**MOCS1 (Molybdenum cofactor biosynthesis protein 1), Homo sapiens [Q9NZB8]**

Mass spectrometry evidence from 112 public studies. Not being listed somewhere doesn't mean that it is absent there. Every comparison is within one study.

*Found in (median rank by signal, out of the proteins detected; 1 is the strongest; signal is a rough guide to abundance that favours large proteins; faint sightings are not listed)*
- hepatocyte spheroids [no. 510 of 3200 (1 study)]
- ileum [no. 850 of 3500 (1 study)]
- adrenal gland [no. 1400 of 6300 (1 study)]
- temporal artery [no. 1200 of 4200 (1 study)]
- interventricular septum [no. 1800 of 5400 (1 study)]
- occipital artery [no. 1700 of 4200 (1 study)]
- kidney cortex [no. 2100 of 6200 (1 study)]
- ERα-CALUX cells [no. 2000 of 4700 (1 study)]
- germinal vesicle oocytes [no. 2300 of 6000 (1 study)]
- synovial membrane [no. 2600 of 7000 (1 study)]
- hepatocytes [no. 2300 of 5200 (2 studies, 2000 to 2600)]
- kidney tubulointerstitium [no. 2600 of 6800 (1 study)]
- 2-cell embryo [no. 2500 of 6100 (1 study)]
- left atrium [no. 2400 of 5300 (1 study)]
- liver spheroids [no. 2600 of 5900 (1 study)]
- blastocyst [no. 2600 of 5800 (1 study)]
- mesenchymal stem cells [no. 2800 of 6800 (1 study)]
- jejunal enterocytes [no. 2700 of 6200 (1 study)]
- right atrium [no. 2500 of 5200 (2 studies, 2300 to 2700)]
- kidney [no. 2400 of 4500 (3 studies, 1100 to 3500)]
- prefrontal cortex [no. 3300 of 8500 (1 study)]
- left ventricle [no. 2900 of 6100 (2 studies, 2000 to 3700)]
- adipocytes [no. 2000 of 3000 (1 study)]
- heart left ventricle [no. 2800 of 5500 (3 studies, 1700 to 3800)]
- proximal tubular epithelial cells [no. 3100 of 6400 (1 study)]
- embryoid bodies [no. 3800 of 9500 (1 study)]
- HEK293T cells (Homo sapiens with Severe acute respiratory syndrome coronavirus 2) [no. 2900 of 5200 (1 study)]
- HEK293 cells [no. 3800 of 8900 (3 studies, 3600 to 6900)]
- myocardium [no. 3200 of 6000 (1 study)]
- cerebral cortex [no. 3300 of 5500 (1 study)]
- liver [no. 3300 of 5100 (7 studies, 420 to 3800)]
- hippocampus [no. 3300 of 5000 (2 studies, 3000 to 3600)]
- MDA-MB-468 cells [no. 4900 of 11000 (1 study)]
- kidney tubules [no. 3400 of 5000 (1 study)]
- retinal pigment epithelium [no. 4000 of 7100 (1 study)]
- perirhinal cortex [no. 3400 of 4900 (1 study)]
- temporal cortex [no. 3500 of 5300 (1 study)]
- jejunal mucosa [no. 4000 of 6400 (1 study)]
- HepG2 cells [no. 4800 of 8900 (2 studies, 3600 to 6100)]
- Jurkat cells [no. 4500 of 7500 (7 studies, 4000 to 5700)]
- U2OS cells [no. 4600 of 8000 (3 studies, 4300 to 6800)]
- colon goblet cells [no. 4300 of 6800 (1 study)]
- K562 cells [no. 4700 of 7900 (2 studies)]
- Huh7 cells [no. 4600 of 7600 (3 studies, 2400 to 6700)]
- MDA-MB-231 cells [no. 4100 of 5900 (1 study)]
- Huh7 cells (Homo sapiens with Severe acute respiratory syndrome coronavirus 2) [no. 4600 of 7600 (1 study)]
- cultured adipocytes [no. 4200 of 6000 (1 study)]
- Caco-2 cells (Homo sapiens with Severe acute respiratory syndrome coronavirus 2) [no. 4600 of 7400 (1 study)]
- HT-1080 cells [no. 5000 of 8500 (2 studies, 4500 to 5500)]
- iPSC-derived retinal pigment epithelium [no. 4700 of 7600 (1 study)]
- 293T cells (Homo sapiens with Severe acute respiratory syndrome coronavirus 2) [no. 4800 of 7600 (1 study)]
- 293T cells [no. 4800 of 7600 (1 study)]
- Caco-2 cells [no. 4700 of 7400 (1 study)]
- MCF7 cells [no. 4900 of 7800 (3 studies, 1400 to 6000)]
- D283 Med cells [no. 5400 of 9600 (1 study)]
- embryonic stem cells [no. 5400 of 9000 (1 study)]
- breast [no. 4800 of 7300 (1 study)]
- iPSC-derived neurons [no. 5100 of 8200 (2 studies, 4500 to 5800)]
- GSC456 glioblastoma stem cells [no. 4800 of 7000 (1 study)]
- fibroblasts (Homo sapiens with Human betaherpesvirus 5) [no. 4700 of 6900 (1 study)]
- T-ALL cells [no. 5000 of 7500 (1 study)]
- iPSC-derived cardiomyocytes [no. 6100 of 11000 (1 study)]
- induced pluripotent stem cells [no. 5200 of 7900 (6 studies, 4100 to 5800)]
- HEK293T cells [no. 5400 of 8100 (5 studies, 3400 to 6400)]
- NCI-H929 cells [no. 5900 of 8500 (1 study)]
- SK-MEL-28 cells [no. 6800 of 11000 (1 study)]
- 1321N1 cells [no. 7600 of 11000 (1 study)]

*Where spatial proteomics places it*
- mitochondrion [Flp-In 293 cells, U2OS cells, HEK293 cells, iPSC-CMs]

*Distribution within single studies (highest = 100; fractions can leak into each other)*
- prostate cancer cell lines 100, autonomic ganglia cancer cell lines 96, ovary cancer cell lines 76, thyroid cancer cells 63, down to haematopoietic and lymphoid cancer cell lines 11
- hepatocytes 100
- induced pluripotent stem cells 100, HT-29 cells 11, RKO cells 8
- A375 cells 100, SK-MEL-3 cells 59, SK-MEL-1 cells 50, RPMI-7951 cells 49, down to SH-4 cells 21
- Jurkat cells 100, A3 cells 93, COG-LL-317 cells 75, MOLT-3 cells 59, down to PEER cells 3

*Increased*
- human bone marrow-derived mesenchymal stromal cells expanded in culture | adipogenic differentiation (14 days) vs undifferentiated | quantified only in Adipocytes (n=5)
- cultured human cells | STM METTL3 inhibitor vs DMSO | 1.5x (n=4)
- adipocytes differentiated in culture from stromal vascular fraction cells of human subcutaneous adipose tissue | rosiglitazone vs solvent control | 8.7x (n=7)
- laser-microdissected epithelial cells from human fallopian tube lesions and high-grade serous carcinoma | invasive carcinoma vs FOXJ1-negative epithelium | 1.7x (n=6)
- human GSC456 glioblastoma stem cells | YRDC knockdown vs control knockdown, both in high threonine medium | 1.4x (n=4)
- mitoplasts from human HEK293 cells | ATPAF1, ATPAF2 and FMC1 triple knockout vs wild type | 1.8x (n=2)
- human HEK293T cells | chronic heat stress 39 °C for 1 day vs 37 °C, wild type | 1.6x (n=3)
- human HEK293T cells | chronic heat stress 39 °C for 4 days vs 37 °C, wild type | 2.7x (n=3)
- 3D spheroids of primary human hepatocytes | elafibranor (5x Cmax, 7 days) vs DMSO vehicle | 2.4x (n=5)
- proliferative early-passage human IMR90 lung fibroblasts | DMAG-17 (3 days) vs untreated | 1.8x (n=3)
- human IMR90 lung fibroblasts | replicative senescence vs proliferative, both treated with 8 uM Bortezomib for 4 h | 1.7x (n=4)
- H9 human embryonic stem cells differentiating into induced neurons by NGN2 induction | day 2 vs day 0 of neuronal differentiation | 1.5x (n=2)
- human NGN3-inducible iPSC-derived neurons (NGN3m line) differentiated in culture | day 5 vs day 3 of doxycycline-induced NGN3 differentiation | quantified only in Day 5 (n=3)
- human Ff-I01 iPSCs differentiated into hepatocyte-like cells in 2D culture | day 13 of differentiation vs day 0 iPSCs | 1.9x (n=3)
- human Ff-I01 iPSCs differentiated into hepatocyte-like cells in 2D culture | day 17 of differentiation vs day 0 iPSCs | 6.9x (n=2)
- human Ff-I01 iPSCs differentiated into hepatocyte-like cells in 2D culture | day 21 of differentiation vs day 0 iPSCs | 2.5x (n=3)
- human LNCaP prostate cancer cells vs human RWPE-1 benign prostate epithelial cells | LNCaP prostate cancer cells vs benign RWPE-1 cells, both in MEM | 2x (n=3)
- human MDA-MB-231 breast cancer cells | palbociclib (7 days) vs DMSO, in serum-containing medium | 1.4x (n=2)
- human MDA-MB-231 breast cancer cells | palbociclib (7 days) vs DMSO, serum-free medium for the last 24 h | 1.4x (n=3)
- human mesenchymal stem cells during induced adipogenic differentiation | day 2 vs day 0 of adipogenic induction, no inhibitor | 2.4x (n=3)
- human PaTu-8988T pancreatic cancer cells | 500 nM brequinar (24 h) vs DMSO | 1.3x (n=3)
- human PaTu-8988T pancreatic cancer cells | 5 uM brequinar (24 h) vs DMSO | 1.3x (n=3)

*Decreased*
- surgically resected breast tissue from patients with triple-negative breast cancer | triple-negative breast tumor vs matched adjacent non-tumor tissue | 2.3x (n=9)
- human HEK293 cells | COX6B1 knockout vs wild type | quantified only in Wild type (n=3)
- human HEK293T cells | MLN4924 (2 µM, 24 h) vs DMSO | 1.6x (n=3)
- human HT-1080 fibrosarcoma cells | elesclomol with CuCl2 vs vehicle (DMSO) | 1.7x (n=3)
- human Huh7 hepatoma cells | 10 mM FAC with copper vs untreated | 1.5x (n=4)
- ileal biopsies from patients with Crohn's disease | ulcer edge vs paired non-involved tissue | 2.8x (n=8)
- H9 human embryonic stem cells differentiating into induced neurons by NGN2 induction | day 6 vs day 0 of neuronal differentiation | 1.3x (n=2)
- H9 human embryonic stem cells differentiating into induced neurons by NGN2 induction | day 8 vs day 0 of neuronal differentiation | 1.7x (n=2)
- H9 human embryonic stem cells differentiating into induced neurons by NGN2 induction | day 10 vs day 0 of neuronal differentiation | 2.3x (n=2)
- H9 human embryonic stem cells differentiating into induced neurons by NGN2 induction | day 12 vs day 0 of neuronal differentiation | 2.9x (n=2)
- human induced pluripotent stem cells differentiated into keratinocytes in culture | day 17 of differentiation vs day 0 | 1.8x (n=5)
- human induced pluripotent stem cells differentiated into keratinocytes in culture | passage 0 vs day 17 of differentiation | quantified only in Day 17 (n=5)
- human KOLF2.1J iPSCs differentiated into neurons in culture | day 10 of neuronal differentiation vs undifferentiated iPSCs | 2.1x (n=5)
- human KOLF2.1J iPSCs differentiated into neurons in culture | day 14 of neuronal differentiation vs undifferentiated iPSCs | 1.6x (n=5)
- human KOLF2.1J iPSCs differentiated into neurons in culture | day 21 of neuronal differentiation vs undifferentiated iPSCs | 1.6x (n=5)
- human Ff-I01 iPSCs differentiated into hepatocyte-like cells in 2D culture | day 4 of differentiation vs day 0 iPSCs | 1.7x (n=2)
- human K029A melanoma cells | chronic BRAF-inhibitor resistant vs parental, both DMSO-treated | 1.7x (n=3)
- liver tissue from patients with hepatocellular carcinoma | hepatocellular carcinoma tumor vs adjacent non-tumor tissue | 1.7x (n=124)
- human LNCaP cells | compound T (48 h) vs DMSO | 1.8x (n=3)
- human induced pluripotent stem cell-derived retinal pigment epithelium monolayers | 12 h after enzymatic dissociation vs undissociated monolayer | 1.4x (n=3)
- human induced pluripotent stem cell-derived retinal pigment epithelium monolayers | 48 h after enzymatic dissociation vs undissociated monolayer | 1.6x (n=3)
- in vitro differentiated human SGBS adipocytes | 10 µM TBBPA vs DMSO (4 days) | 1.6x (n=4)
- in vitro differentiated human SGBS adipocytes | 10 µM TBBPA vs DMSO (8 days) | 1.8x (n=4)
- in vitro differentiated human SGBS adipocytes | 10 µM TCBPA vs DMSO (8 days) | 1.8x (n=4)

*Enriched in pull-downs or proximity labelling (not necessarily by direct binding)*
- Af1521 macrodomain pull-downs from human HEK293T cells expressing YFP-PARP14 vs empty control-bead pull-downs from human HEK293T cells expressing YFP-PARP14 | Af1521 beads vs empty beads, with wild-type PARP14 expressed | 3.1x (n=5, technical repeats)
- Af1521 macrodomain pull-downs from human HEK293T cells expressing YFP-PARP14 vs empty control-bead pull-downs from human HEK293T cells expressing YFP-PARP14 | Af1521 beads vs empty beads, with macrodomain 1 mutant PARP14 expressed | quantified only in MD1 Af1521 (n=5, technical repeats)

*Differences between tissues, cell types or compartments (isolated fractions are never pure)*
- Homo sapiens | hepatic stellate cells vs hepatocytes | quantified only in Hepatocytes (n=3)
- Homo sapiens | HT-29 cells vs iPSCs | 8.4x lower (n=3)
- Homo sapiens | RKO cells vs iPSCs | 13x lower (n=3)